## GID8, GID complex subunit 8 homolog, Chlorocebus sabaeus [A0A0D9RUK2]

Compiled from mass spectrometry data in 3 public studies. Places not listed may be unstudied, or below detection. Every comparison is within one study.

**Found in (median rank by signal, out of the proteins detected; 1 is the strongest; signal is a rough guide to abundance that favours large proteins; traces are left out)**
* Vero E6 cells  #3000 of 6100 (1 study)
* Vero E6 cells (Chlorocebus sabaeus with Severe acute respiratory syndrome coronavirus 2)  #2800 of 5300 (2 studies, 2700 to 2900)
* COS-7 cells  #4100 of 7900 (1 study)